Title: Protein composition of the anterior prostate segment in the koala (Phascolarctos cinereus) (1 to 312 of 1877)

Tissue was taken from the most cranial part of the prostate of mature male koalas that had been euthanized for welfare reasons during the early breeding season. The marsupial prostate is large and segmented and is thought to supply much of the seminal plasma, since marsupials lack seminal vesicles. The segments cannot be told apart by eye, so the small central segment was left unsampled to keep the anterior and posterior samples distinct.

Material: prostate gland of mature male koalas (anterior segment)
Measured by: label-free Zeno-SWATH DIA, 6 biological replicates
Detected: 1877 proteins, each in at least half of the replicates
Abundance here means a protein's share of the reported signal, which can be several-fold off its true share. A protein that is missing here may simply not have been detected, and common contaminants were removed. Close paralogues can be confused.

1. ACTA1, Actin, alpha skeletal muscle; 11%
2. ACTB, actin, cytoplasmic type 5-like; 4.9%
3. TGM2, Protein-glutamine gamma-glutamyltransferase 2; 4.1%
4. LOC110209798, Albumin; 3.1%
5. TPM2, Tropomyosin beta chain; 2.2%
6. LOC110220195, Histone H2A; 1.7%
7. LOC110220137, Uncharacterized protein LOC110220137 isoform X2; 1.6%
8. LOC110205635, Actin, cytoplasmic 1; 1.6%
9. LOC110194233, histone H3-like centromeric protein CSE4; 1.5%
10. TAGLN, Transgelin; 1.4%
11. CNN1, Calponin; 1.4%
12. TLN1, talin-1; 1.4%
13. ACTG2, Actin, gamma-enteric smooth muscle; 1.3%
14. LOC110194448, Histone H2B type 1-B-like; 1.2%
15. GAPDH, Glyceraldehyde-3-phosphate dehydrogenase; 1%
16. CAPZB, F-actin-capping protein subunit beta; 1%
17. LOC110222002, hemoglobin subunit alpha-like; 0.98%
18. TPM1, Tropomyosin alpha-1 chain isoform X5; 0.94%
19. DES, Desmin; 0.91%
20. LOC110195022, Hemoglobin subunit beta; 0.84%
21. TPM4, Tropomyosin alpha-4 chain; 0.78%
22. MYH11, Myosin-11; 0.76%
23. VIM, Vimentin; 0.74%
24. CSRP1, Cysteine and glycine-rich protein 1; 0.7%
25. MYH10, myosin-10; 0.65%
26. LOC110194431, Histone H1.4-like; 0.61%
27. LOC110204049, Albumin; 0.6%
28. MYL6, Myosin light polypeptide 6 isoform X3; 0.45%
29. MYL9, Myosin regulatory light polypeptide 9; 0.45%
30. HRG, Histidine-rich glycoprotein; 0.43%
31. MYH9, Myosin-9; 0.43%
32. YWHAZ, 14-3-3 protein zeta/delta; 0.4%
33. PPIA, Peptidyl-prolyl cis-trans isomerase; 0.4%
34. FLNA, Filamin-A isoform X3; 0.36%
35. EEF1A1, Elongation factor 1-alpha; 0.34%
36. DCN, Decorin; 0.31%
37. LOC110209799, Albumin; 0.31%
38. IQGAP1, Ras GTPase-activating-like protein IQGAP1; 0.3%
39. LUM, Lumican; 0.29%
40. GLOD4, Glyoxalase domain-containing protein 4; 0.29%
41. ANXA6, Annexin; 0.29%
42. ATIC, Bifunctional purine biosynthesis protein ATIC; 0.28%
43. LOC110194031, Tubulin alpha chain; 0.28%
44. PDCD6IP, Programmed cell death 6-interacting protein; 0.27%
45. CALD1, Caldesmon isoform X5; 0.26%
46. CALM3, Calmodulin; 0.24%
47. KRT8, Keratin, type II cytoskeletal 8; 0.24%
48. LOC110199616, phosphopyruvate hydratase; 0.23%
49. LOC110219406, Tubulin alpha chain; 0.23%
50. ACO2, Aconitate hydratase, mitochondrial; 0.23%
51. COPG2, Coatomer subunit gamma; 0.23%, detected in 4 of 6
52. FHL1, Four and a half LIM domains protein 1 isoform X1; 0.22%
53. PFN1, Profilin; 0.22%
54. HSP90AB1, Heat shock protein HSP 90-beta; 0.21%
55. LOC110205763, Histone H1.0; 0.21%
56. LYPLA1, Acyl-protein thioesterase 1; 0.2%
57. DSTN, Destrin; 0.2%
58. ACTN1, Alpha-actinin-1; 0.19%
59. HSPA8, Heat shock cognate 71 kDa protein; 0.19%
60. ACTBL2, Beta-actin-like protein 2 isoform X2; 0.19%
61. LOC110204196, Histone H1.4-like; 0.19%
62. VCL, Vinculin; 0.19%
63. SHMT2, Serine hydroxymethyltransferase; 0.17%
64. HSPA5, 78 kDa glucose-regulated protein; 0.17%
65. EIF2S1, Eukaryotic translation initiation factor 2 subunit 1; 0.17%
66. TUBB3, Tubulin beta-3 chain; 0.17%
67. TUBB6, Tubulin beta chain; 0.16%
68. CKB, Creatine kinase B-type; 0.16%
69. LMNA, Lamin; 0.16%
70. KRT18, Keratin, type I cytoskeletal 18; 0.16%
71. PKM, Pyruvate kinase; 0.16%
72. ALDOA, Fructose-bisphosphate aldolase; 0.16%
73. LOC110208182, Lactotransferrin-like; 0.16%
74. LIMS1, LIM and senescent cell antigen-like-containing domain protein; 0.15%
75. GARS, Glycine--tRNA ligase; 0.15%
76. FLNC, filamin-C; 0.15%
77. TUBB4A, Tubulin beta chain; 0.15%
78. LDHB, L-lactate dehydrogenase; 0.15%
79. LOC110220165, Histone H2B; 0.15%
80. COL6A3, Collagen alpha-3(VI) chain isoform X1; 0.15%
81. ETFB, Electron transfer flavoprotein subunit beta; 0.14%
82. LOC110220092, Histone H1.4-like; 0.14%
83. ATP5A1, ATP synthase subunit alpha; 0.14%
84. HSP90B1, Endoplasmin; 0.14%
85. LOC110199039, Calmodulin-A-like; 0.14%
86. TUBB2B, Tubulin beta chain; 0.14%
87. YWHAQ, 14-3-3 protein theta; 0.13%
88. COL6A1, Collagen alpha-1(VI) chain; 0.13%
89. ANXA5, Annexin; 0.13%
90. PFKP, ATP-dependent 6-phosphofructokinase; 0.13%
91. SLC25A6, ADP/ATP translocase; 0.13%
92. CTNNA1, Catenin alpha-1; 0.13%
93. PA2G4, Proliferation-associated protein 2G4; 0.13%
94. PGM5, Phosphoglucomutase-like protein 5; 0.13%
95. DPYSL2, Dihydropyrimidinase-related protein 2; 0.12%
96. MDH1, Malate dehydrogenase; 0.12%
97. AHSG, Alpha-2-HS-glycoprotein; 0.12%
98. BASP1, Brain acid soluble protein 1; 0.12%
99. LOC110219689, D-3-phosphoglycerate dehydrogenase; 0.12%
100. LOC110215741, Angiotensin-converting enzyme; 0.12%
101. LOC110205618, Galectin; 0.12%
102. ARL8B, ADP-ribosylation factor-like protein 8B; 0.12%
103. HSPB1, Heat shock protein beta-1; 0.12%
104. PRDX2, Peroxiredoxin-2; 0.12%
105. SYNM, synemin; 0.12%
106. RAC2, Ras-related C3 botulinum toxin substrate 2; 0.12%
107. PDIA3, Protein disulfide-isomerase; 0.12%
108. RTN4, Reticulon; 0.12%
109. MYLK, Myosin light chain kinase, smooth muscle; 0.12%
110. PDIA4, Protein disulfide-isomerase A4; 0.12%
111. SMTN, Smoothelin isoform X3; 0.11%
112. FBLN1, Fibulin-1; 0.11%
113. GSTM3, Glutathione S-transferase; 0.11%
114. ATP5B, ATP synthase subunit beta; 0.11%
115. PRELP, prolargin; 0.11%
116. LOC110220791, Alpha-1-antiproteinase-like isoform X1; 0.11%
117. COL6A2, Collagen alpha-2(VI) chain isoform X1; 0.11%
118. GSN, Gelsolin; 0.11%
119. ESYT1, extended synaptotagmin-1; 0.11%
120. PRDX1, Peroxiredoxin-1; 0.11%
121. LOC110205590, Galectin; 0.11%
122. CAVIN1, Polymerase I and transcript release factor; 0.11%
123. PLEC, plectin; 0.11%
124. PGRMC1, Membrane-associated progesterone receptor component 1; 0.1%
125. KRT19, Keratin, type I cytoskeletal 19; 0.1%
126. LOC110199299, Heat shock 70 kDa protein 1; 0.1%
127. C1QBP, Complement component 1 Q subcomponent-binding protein, mitochondrial; 0.1%
128. LDHA, L-lactate dehydrogenase; 0.1%
129. ATP1A1, Sodium/potassium-transporting ATPase subunit alpha; 0.1%
130. EIF4E, Eukaryotic translation initiation factor 4E; 0.1%
131. PEBP1, Phosphatidylethanolamine-binding protein 1; 0.1%
132. MAOA, Amine oxidase; 0.1%
133. RPS27A, Ubiquitin-ribosomal protein eS31 fusion protein; 0.099%
134. LOC110208344, Prostaglandin reductase 2; 0.098%
135. LOC110202534, glutathione transferase; 0.096%
136. GNB1, Guanine nucleotide-binding protein G(I)/G(S)/G(T) subunit beta-1; 0.095%
137. HNRNPA2B1, Heterogeneous nuclear ribonucleoproteins A2/B1; 0.093%
138. HSP90AA1, Heat shock protein HSP 90-alpha; 0.093%
139. ARF4, ADP-ribosylation factor; 0.092%
140. HSPD1, 60 kDa heat shock protein, mitochondrial; 0.092%
141. UBA1, Ubiquitin-like modifier-activating enzyme 1; 0.091%
142. HNRNPD, Heterogeneous nuclear ribonucleoprotein D0 isoform X1; 0.091%
143. PGK1, Phosphoglycerate kinase; 0.091%
144. RAB10, Ras-related protein Rab-10; 0.091%
145. TPI1, Triosephosphate isomerase; 0.09%
146. TUBB, Tubulin beta chain; 0.089%
147. AHNAK, neuroblast differentiation-associated protein AHNAK; 0.088%
148. MSN, Moesin; 0.087%
149. LOC110194030, Tubulin alpha chain; 0.087%, detected in 5 of 6
150. DPYSL3, Dihydropyrimidinase-related protein 3 isoform X1; 0.086%
151. P4HB, Protein disulfide-isomerase; 0.086%
152. ANP32A, Acidic leucine-rich nuclear phosphoprotein 32 family member; 0.084%
153. NUMA1, nuclear mitotic apparatus protein 1; 0.084%
154. PRPS1, Ribose-phosphate pyrophosphokinase 1; 0.082%
155. NOP58, Nucleolar protein 58; 0.082%
156. NME2, Nucleoside diphosphate kinase; 0.082%
157. GNAI2, Guanine nucleotide-binding protein G(i) subunit alpha-2; 0.081%
158. SEC13, Protein SEC13 homolog; 0.081%
159. DHRS1, Dehydrogenase/reductase SDR family member 1; 0.081%
160. GSTP1, Glutathione S-transferase; 0.081%
161. SYNE2, nesprin-2; 0.08%, detected in 5 of 6
162. CAPNS1, Calpain small subunit 1 isoform X1; 0.08%
163. OGN, Mimecan; 0.079%
164. DNM2, dynamin GTPase; 0.079%
165. COL14A1, Collagen alpha-1(XIV) chain isoform X2; 0.079%
166. YWHAE, 14-3-3 protein epsilon; 0.078%
167. LOC110211741, Core histone macro-H2A; 0.078%
168. ANXA1, Annexin; 0.078%
169. ABHD14B, Putative protein-lysine deacylase ABHD14B; 0.077%
170. LOC110207439, Cytochrome b-c1 complex subunit Rieske, mitochondrial; 0.075%
171. COL1A1, Collagen alpha-1(I) chain; 0.075%
172. CISD1, CDGSH iron-sulfur domain-containing protein 2; 0.075%
173. EHD2, EH domain-containing protein 2; 0.075%
174. HSPA2, Heat shock-related 70 kDa protein 2; 0.073%
175. PARK7, protein deglycase; 0.073%
176. ANXA2, Annexin; 0.071%
177. CAPZA2, F-actin-capping protein subunit alpha; 0.069%
178. RAN, GTP-binding nuclear protein Ran; 0.069%
179. GPI, Glucose-6-phosphate isomerase; 0.069%
180. LAMA2, Laminin subunit alpha-2 isoform X2; 0.068%
181. PPIB, Peptidyl-prolyl cis-trans isomerase; 0.068%
182. LMNB2, Lamin-B2; 0.067%
183. APOA1, Apolipoprotein A-I; 0.067%
184. VAPA, Vesicle-associated membrane protein-associated protein A; 0.067%
185. RAB14, Ras-related protein Rab-14; 0.067%
186. LAMB2, Laminin subunit beta-2; 0.067%
187. WDR1, WD repeat-containing protein 1; 0.067%
188. CNN3, Calponin; 0.066%
189. RSU1, Ras suppressor protein 1; 0.065%
190. KRT7, Keratin, type II cytoskeletal 7; 0.065%
191. LOC110207506, Carboxylic ester hydrolase; 0.065%
192. LOC110199822, cAMP-dependent protein kinase catalytic subunit alpha; 0.065%
193. PYGB, Alpha-1,4 glucan phosphorylase; 0.065%
194. MAPRE1, Microtubule-associated protein RP/EB family member 1; 0.064%
195. ITGB1, Integrin beta; 0.064%
196. HSPG2, basement membrane-specific heparan sulfate proteoglycan core protein; 0.064%
197. HNRNPK, Heterogeneous nuclear ribonucleoprotein K; 0.063%
198. IL1A, Interleukin-1; 0.063%
199. NDUFA10, NADH dehydrogenase [ubiquinone] 1 alpha subcomplex subunit 10, mitochondrial; 0.062%, detected in 4 of 6
200. TMSB4X, Thymosin beta; 0.062%
201. TKTL1, Transketolase; 0.062%
202. LOC110198710, Aflatoxin B1 aldehyde reductase member 4-like; 0.062%
203. HMGB1, High mobility group protein B1; 0.061%
204. HADHA, enoyl-CoA hydratase; 0.061%
205. RAP1B, small monomeric GTPase; 0.061%
206. SNTB2, Beta-2-syntrophin; 0.061%
207. CD81, Tetraspanin; 0.06%
208. RPS26, 40S ribosomal protein S26; 0.06%
209. MDH2, Malate dehydrogenase; 0.06%
210. RPS18, Small ribosomal subunit protein uS13; 0.06%
211. PYGM, Alpha-1,4 glucan phosphorylase; 0.06%
212. AKR1B1, Aldo-keto reductase family 1 member B1; 0.06%
213. CTSD, Cathepsin D; 0.06%
214. EPCAM, Epithelial cell adhesion molecule; 0.059%
215. PDCD4, Programmed cell death protein 4; 0.059%
216. ANXA7, Annexin; 0.058%
217. LPP, Lipoma-preferred partner; 0.058%
218. LOC110193624, Large ribosomal subunit protein uL11; 0.058%
219. RPL23A, Large ribosomal subunit protein uL23; 0.058%
220. PRKAR1A, cAMP-dependent protein kinase type I-alpha regulatory subunit; 0.057%
221. POLR1A, DNA-directed RNA polymerase subunit; 0.057%
222. BGN, Biglycan; 0.057%
223. PDIA6, Protein disulfide-isomerase A6; 0.056%
224. RHOA, Transforming protein RhoA; 0.056%
225. EPRS, Bifunctional glutamate/proline--tRNA ligase isoform X2; 0.056%
226. RAB27B, small monomeric GTPase; 0.056%, detected in 4 of 6
227. ALDH7A1, aldehyde dehydrogenase (NAD(+)); 0.056%
228. MFAP4, Microfibril-associated glycoprotein 4 isoform X1; 0.056%
229. EEF2, Elongation factor 2; 0.055%
230. LOC110195910, Cytochrome b-c1 complex subunit 7; 0.055%
231. RPL11, Large ribosomal subunit protein uL5; 0.055%
232. RPLP0, 60S acidic ribosomal protein P0; 0.055%
233. ACTR3, Actin-related protein 3; 0.055%
234. TNS1, tensin-1; 0.055%
235. CPQ, Carboxypeptidase Q; 0.054%
236. LOC110206559, Histone H2A; 0.054%
237. GANAB, Neutral alpha-glucosidase AB isoform X2; 0.054%
238. CALR, Calreticulin; 0.054%
239. CFL1, Cofilin-1; 0.054%
240. DYNC1H1, Dynein heavy chain, cytosolic; 0.053%
241. ESD, S-formylglutathione hydrolase; 0.053%
242. LOC110213321, 10 kDa heat shock protein, mitochondrial; 0.052%
243. PSMD1, 26S proteasome non-ATPase regulatory subunit 1; 0.052%
244. LOC110210342, Cytochrome c oxidase subunit 4; 0.052%
245. NCL, Nucleolin isoform X1; 0.052%
246. MYO1C, Unconventional myosin-Ic isoform X2; 0.051%
247. PALLD, Palladin isoform X2; 0.051%
248. YBX1, Y-box-binding protein 1; 0.051%
249. COL1A2, Collagen alpha-2(I) chain; 0.051%
250. RPS8, 40S ribosomal protein S8; 0.051%
251. ACTN4, Alpha-actinin-4; 0.051%
252. LGALS1, Galectin; 0.051%
253. RPL36, 60S ribosomal protein L36; 0.05%
254. LOC110197071, Myosin regulatory light chain 12B; 0.05%
255. HNRNPA1, Heterogeneous nuclear ribonucleoprotein A1 isoform X2; 0.05%
256. HP1BP3, Heterochromatin protein 1-binding protein 3; 0.05%
257. FTH1, Ferritin; 0.048%, detected in 5 of 6
258. HNRNPU, Heterogeneous nuclear ribonucleoprotein U; 0.048%
259. NMRAL1, NmrA-like family domain-containing protein 1; 0.048%
260. GOT2, Aspartate aminotransferase; 0.048%
261. SDHB, Succinate dehydrogenase [ubiquinone] iron-sulfur subunit, mitochondrial; 0.048%
262. IDH2, Isocitrate dehydrogenase; 0.048%
263. CD59, MAC-inhibitory protein; 0.048%
264. FBN1, Fibrillin-1; 0.048%
265. ILK, Integrin-linked protein kinase; 0.048%
266. RPL18A, 60S ribosomal protein L18a; 0.048%
267. VPS35, Vacuolar protein sorting-associated protein 35; 0.048%
268. LOC110204947, Histone H1x; 0.048%
269. LOC110205874, NADH-cytochrome b5 reductase; 0.047%
270. ANXA4, Annexin; 0.047%
271. SPTBN1, Spectrin beta chain; 0.047%
272. NPM1, Nucleophosmin; 0.047%
273. PGAM1, Phosphoglycerate mutase; 0.047%
274. ATP5O, ATP synthase subunit O, mitochondrial; 0.047%
275. RPL18, 60S ribosomal protein L18; 0.047%
276. LOC110223801, aldehyde dehydrogenase (NAD(+)); 0.047%
277. PCBP2, poly(RC)-binding protein 2; 0.046%
278. LOC110204174, transketolase; 0.046%
279. AGR2, Anterior gradient protein 2 homolog; 0.046%
280. RPL4, Large ribosomal subunit protein uL4; 0.046%
281. ACLY, ATP-citrate synthase; 0.046%
282. HINT1, Adenosine 5'-monophosphoramidase HINT1; 0.046%
283. MIF, Macrophage migration inhibitory factor; 0.045%
284. PSMD2, 26S proteasome non-ATPase regulatory subunit 2; 0.045%
285. MCAM, cell surface glycoprotein MUC18; 0.045%
286. RAB8A, Ras-related protein Rab-8A; 0.045%, detected in 5 of 6
287. RPS25, 40S ribosomal protein S25; 0.045%
288. CANX, Calnexin; 0.045%
289. LOC110218806, Thioredoxin domain-containing protein 2-like isoform X1; 0.044%
290. UBE2I, SUMO-conjugating enzyme UBC9; 0.044%
291. RPLP2, Large ribosomal subunit protein P2; 0.044%
292. LCP1, Plastin-2; 0.044%
293. SORBS1, Sorbin and SH3 domain-containing protein 1 isoform X38; 0.044%
294. CAT, Catalase; 0.044%
295. TALDO1, Transaldolase; 0.043%
296. RPN1, Dolichyl-diphosphooligosaccharide--protein glycosyltransferase subunit 1; 0.043%
297. CLIC1, Chloride intracellular channel protein; 0.043%
298. CAPN1, Calpain-1 catalytic subunit; 0.043%
299. RPS20, Small ribosomal subunit protein uS10; 0.043%
300. LOC110215861, Cytochrome b5; 0.043%
301. DCTN2, Dynactin subunit 2; 0.043%
302. RPL7A, 60S ribosomal protein L7a; 0.043%
303. C3, Complement C3; 0.042%
304. PTGES3, Prostaglandin E synthase 3; 0.042%
305. PTGFRN, Prostaglandin F2 receptor negative regulator; 0.042%
306. RRBP1, Ribosome-binding protein 1; 0.042%
307. CNDP2, Cytosolic non-specific dipeptidase; 0.041%
308. LOC110220836, Uncharacterized protein LOC110220836; 0.041%
309. RPS6, 40S ribosomal protein S6; 0.041%
310. RPS15A, Small ribosomal subunit protein uS8; 0.041%
311. CFL2, Cofilin-2; 0.041%
312. LOC110218692, Prostaglandin-E(2) 9-reductase-like isoform X4; 0.041%

The percentages are each protein's share of the total protein signal, not absolute amounts. Smooth-muscle proteins such as tropomyosins, transgelin, calponin, desmin, smooth-muscle myosin and gamma-enteric actin rank near the top, which fits the gland's fibromuscular stroma. Albumin and hemoglobin chains probably come from blood held in the tissue. The skeletal-muscle actin entry probably reflects peptides shared among actin isoforms, not skeletal muscle.